**Syntaxin-71 (SYP71) in Arabidopsis thaliana**

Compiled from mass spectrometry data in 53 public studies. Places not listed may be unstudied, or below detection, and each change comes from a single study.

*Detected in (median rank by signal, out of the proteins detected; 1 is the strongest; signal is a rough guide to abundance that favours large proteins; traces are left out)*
  root: #710 of 5700 (6 studies, 340 to 2400)
  seed: #1100 of 7800 (1 study)
  leaf trichomes: #410 of 940 (1 study)
  leaf epidermis: #1100 of 3700 (1 study)
  cultured cells: #1300 of 5100 (2 studies, 1100 to 1500)
  leaf epidermis (Arabidopsis thaliana with Fusarium graminearum): #1100 of 3600 (1 study)
  seedling: #1200 of 4200 (16 studies, middle half 1000 to 1700)
  rosette: #1400 of 4600 (2 studies, 1300 to 1500)
  shoot: #1500 of 4400 (5 studies, 480 to 2600)
  whole plant: #1700 of 4600 (5 studies, 620 to 2900)
  dry seed: #1400 of 2800 (1 study)
  leaf: #1500 of 3100 (8 studies, middle half 1100 to 1700)
  cell suspension culture: #2200 of 4800 (1 study)

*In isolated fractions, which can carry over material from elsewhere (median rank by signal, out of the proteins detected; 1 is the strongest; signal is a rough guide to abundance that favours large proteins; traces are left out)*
  root, plasma membrane: #160 of 4800 (1 study)
  cultured cells, clathrin-coated vesicles: #160 of 3400 (1 study)
  leaf, membranes: #460 of 2600 (1 study)
  seed, polysomes: #720 of 5300 (1 study)
  inflorescence, nuclei-enriched extract: #680 of 3200 (1 study)

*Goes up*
  iron deficiency vs control, in rosette leaves of hydroponically grown Arabidopsis thaliana Col-0 plants: 2-fold (n=4)
  simultaneous copper and iron deficiency vs control, in rosette leaves of hydroponically grown Arabidopsis thaliana Col-0 plants: 2.3-fold (n=4)
  Cvi-0 vs Col-0, imbibed seeds, polysomal fraction, in seeds of Arabidopsis thaliana accession Cvi-0 vs seeds of Arabidopsis thaliana accession Col-0: 1.8-fold (n=3)

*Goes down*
  Cvi-0 vs Col-0, imbibed seeds, monosomal fraction, in seeds of Arabidopsis thaliana accession Cvi-0 vs seeds of Arabidopsis thaliana accession Col-0: 2.9-fold (n=3)

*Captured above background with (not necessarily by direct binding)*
  CASP1-TurboID vs cytosolic TurboID, in streptavidin pull-downs from roots of Arabidopsis thaliana seedlings fed biotin: 8.7-fold (n=3)
  TurboID-YFP-LTI6b pull-down vs no-bait background control, in cesa3je5, in streptavidin pull-downs from 5-day-old Arabidopsis thaliana whole seedlings: 22-fold (n=3)
  TurboID-YFP-LTI6b pull-down vs untagged rhm1-1 background, in streptavidin pull-downs from biotin-treated rhm1-1 mutant seedlings expressing TurboID-YFP-LTI6b vs streptavidin pull-downs from biotin-treated rhm1-1 mutant seedlings without TurboID construct: 200-fold (n=3)
  TurboID-ROP6 pull-down vs TurboID-YFP alone, both IAA-treated, in streptavidin pull-downs from 7-day-old Arabidopsis thaliana seedlings expressing TurboID-Venus-ROP6 vs streptavidin pull-downs from 7-day-old Arabidopsis thaliana seedlings expressing TurboID-YFP: 8.9-fold (n=3)
  NRL5-miniTurbo pull-down vs promoter-only YFP-miniTurbo, both on control plates, in miniTurbo proximity-labelling pull-downs from Arabidopsis thaliana seedlings: 3.2-fold (n=6)
  NRL5-miniTurbo pull-down vs promoter-only YFP-miniTurbo, both under low water potential, in miniTurbo proximity-labelling pull-downs from Arabidopsis thaliana seedlings: 2.7-fold (n=4)

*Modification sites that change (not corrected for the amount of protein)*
  K193 ubiquitination (K-ε-GG) (Q9SF29): dexamethasone (10 µM, 6 h, VND7 induction) vs mock, in VND7-VP16-GR line, in 10-day-old Arabidopsis thaliana seedlings: 1.8-fold higher (n=4)
  K232 ubiquitination (K-ε-GG) (Q9SF29): dexamethasone (10 µM, 6 h, VND7 induction) vs mock, in VND7-VP16-GR line, in 10-day-old Arabidopsis thaliana seedlings: 2.4-fold higher (n=4)